**Phaf1 – Phagosome assembly factor 1 in Mus musculus [Q922R1]**

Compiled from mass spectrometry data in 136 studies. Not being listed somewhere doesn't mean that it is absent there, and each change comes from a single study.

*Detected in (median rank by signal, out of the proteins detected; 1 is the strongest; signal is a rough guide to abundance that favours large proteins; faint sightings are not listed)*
  spermatocytes [#1000 of 7000 (1 study)]
  spermatogonia [#1700 of 7300 (1 study)]
  round spermatids [#2100 of 7000 (1 study)]
  reticulocytes [#1400 of 2500 (1 study)]
  dentate gyrus [#2100 of 4700 (1 study)]
  nucleus accumbens [#2300 of 5400 (1 study)]
  cortex [#2300 of 4200 (1 study)]
  striatum [#3200 of 7800 (3 studies, 2800 to 3800)]
  hippocampus [#2600 of 5000 (20 studies, middle half 2300 to 3500)]
  cerebral cortex [#3100 of 6900 (6 studies, 2600 to 4000)]
  embryonic stem cells [#2800 of 5700 (12 studies, middle half 2600 to 3200)]
  thalamus [#3700 of 8800 (1 study)]
  brain [#3100 of 6000 (24 studies, middle half 2600 to 3600)]
  corpus callosum [#2900 of 5100 (2 studies, 2600 to 3100)]
  prefrontal cortex [#3300 of 6200 (3 studies, 2300 to 3600)]
  cerebellum [#3700 of 6900 (3 studies, 3100 to 3800)]
  spinal cord [#3300 of 5400 (2 studies, 2300 to 4300)]
  B cells [#4000 of 7500 (1 study)]
  BV-2 cells [#4300 of 8100 (1 study)]
  gastruloids [#3400 of 5000 (1 study)]
  retina [#4200 of 7300 (3 studies, 3300 to 5300)]
  glomeruli [#4800 of 9700 (1 study)]
  embryonic fibroblasts [#4400 of 7900 (4 studies, 4200 to 4800)]
  cultured microglia [#4200 of 7000 (1 study)]
  subcutaneous adipose tissue [#4600 of 8700 (1 study)]
  splenic red pulp macrophages [#4000 of 6400 (1 study)]
  lung adenocarcinoma cells [#3800 of 5500 (1 study)]
  liver [#4300 of 7200 (15 studies, middle half 3600 to 4700)]
  thoracic aorta [#4500 of 7900 (1 study)]
  lung [#4700 of 8500 (2 studies, 4600 to 4800)]
  hippocampal neurons [#4400 of 7300 (2 studies, 4200 to 4600)]
  IMG microglial cells [#4700 of 8100 (1 study)]
  Hepa 1-6 cells [#4600 of 7800 (1 study)]
  spinal cord stem cell cultures [#4600 of 7700 (1 study)]
  spinal cord macrophages [#4800 of 8400 (1 study)]
  blood progenitor cells [#4800 of 8300 (1 study)]
  visceral adipose tissue [#5000 of 8700 (1 study)]
  peritoneal macrophages [#4400 of 6800 (1 study)]
  hypothalamus [#4300 of 6300 (5 studies, 2500 to 4300)]
  testis [#4900 of 8400 (3 studies, 3900 to 6700)]
  muscle stem cells [#4500 of 6900 (1 study)]
  brown adipose tissue [#4600 of 7000 (2 studies, 4000 to 5200)]
  liver sinusoidal endothelial cells [#4400 of 6500 (1 study)]
  microglia [#4800 of 7400 (1 study)]
  pancreas [#4900 of 7400 (2 studies, 4400 to 5400)]
  podocytes [#5100 of 7400 (1 study)]
  spleen [#5500 of 8300 (3 studies, 4800 to 5700)]

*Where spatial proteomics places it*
  cytoplasm [liver]

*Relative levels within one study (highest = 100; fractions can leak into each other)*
  late 2-cell embryo 100, 8-cell embryo 5, MII oocytes 5, morula 4, down to blastocyst 2
  BV-2 cells 100, cultured microglia 90, microglia 29
  paw skin 100, dorsal spinal cord 64, sciatic nerve 39, dorsal root ganglion 28

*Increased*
  4 weeks vs 1 week of age, in brain of C57BL/6J mice: 1.8x (n=9)
  50 nM rapamycin (40 h) vs DMSO in control cells, in mouse EPP2 pancreatic cancer cells with doxycycline-induced Cas9: 1.5x (n=5)
  Foxn1 overexpression vs GFP control, both in normoxia, in cultured mouse keratinocytes co-cultured with dermal fibroblasts: 1.6x
  Foxn1 overexpression vs GFP control, both in hypoxia, in cultured mouse keratinocytes co-cultured with dermal fibroblasts: 1.9x
  beta-cell Vps41 knockout vs floxed control, in pancreatic islets of female mice: 2.5x (n=3)

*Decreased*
  LPS and IL-4 (24 h) vs naive, in CD19+ B cells sorted from lymph nodes of adult C57BL/6 mice: 1.9x (n=3)
  anti-CD40 + IL-4 (40 h) vs naive, in B cells purified from lymph nodes of adult C57BL/6 mice: 1.9x (n=3)
  anti-IgM + anti-CD40 + IL-4 (40 h) vs naive, in B cells purified from lymph nodes of adult C57BL/6 mice: 1.8x (n=3)
  anti-IgM + IL-4 (40 h) vs naive, in B cells purified from lymph nodes of adult C57BL/6 mice: 2.3x (n=3)
  Clpp knockout vs control, both with non-targeting siRNA, in immortalized mouse embryonic fibroblasts: quantified only in control (n=3)
  Lonp1 siRNA knockdown (48 h) vs non-targeting siRNA, in immortalized mouse embryonic fibroblasts: quantified only in control (n=3)
  Clpp knockout plus Lonp1 knockdown vs control, in immortalized mouse embryonic fibroblasts: quantified only in control (n=3)
  48 h of epiblast-like cell induction vs untreated, in mouse embryonic stem cells (E14TG2a) differentiated towards epiblast-like cells: 2.2x (n=4)
  72 h of epiblast-like cell induction vs untreated, in mouse embryonic stem cells (E14TG2a) differentiated towards epiblast-like cells: 2.1x (n=4)
  epiblast-like stem cells (72 h) vs 2iL ground state, in mouse E14Tg2a embryonic stem cells: quantified only in 2iL ground state (n=3)
  2iL to serum/LIF for 3 days vs 2iL, in mouse E14Tg2a embryonic stem cells: 2x (n=3)
  epiblast-like cells (48 h differentiation) vs naive embryonic stem cells, both wild type, in epiblast-like cells differentiated for 48 h from mouse J1 embryonic stem cells vs naive mouse J1 embryonic stem cells cultured in 2i/LIF: 3.6x (n=3)
  48 h vs 0 h, in mouse embryonic stem cell-derived gastruloids: 1.6x (n=3)
  72 h vs 0 h, in mouse embryonic stem cell-derived gastruloids: 1.9x (n=3)
  96 h vs 0 h, in mouse embryonic stem cell-derived gastruloids: 2.1x (n=3)
  120 h vs 0 h, in mouse embryonic stem cell-derived gastruloids: 1.5x (n=3)
  LPS (24 h) vs untreated, in wild type cells, in immortalized adult-derived mouse microglial (IMG) cells: 1.6x (n=3)
  fast food-mimicking diet vs low-fat diet, both at 22 °C for 16 weeks, in liver of adult male mice: 1.8x (n=6)
  low arginine vs normal arginine medium, both with GCN2iB, in mouse MBEC4 brain microvascular endothelial cells: 1.6x (n=3)
  postnatal day 5 vs day 2, in oocytes isolated from mouse ovaries: 4.4x (n=6)

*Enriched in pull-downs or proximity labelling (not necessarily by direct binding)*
  Advillin-Cre TurboID vs Cre-negative control, both given biotin water, in streptavidin pull-downs from plantar paw skin of adult mice fed biotin water: quantified only in TurboID peripheral terminals (n=9)

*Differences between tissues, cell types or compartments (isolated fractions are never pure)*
  isolated brain endothelial cells vs full brain tissue, in Mus musculus: 3.8x lower (n=4)
  dorsal spinal cord vs dorsal root ganglia, in Mus musculus: 2.3x higher (n=6)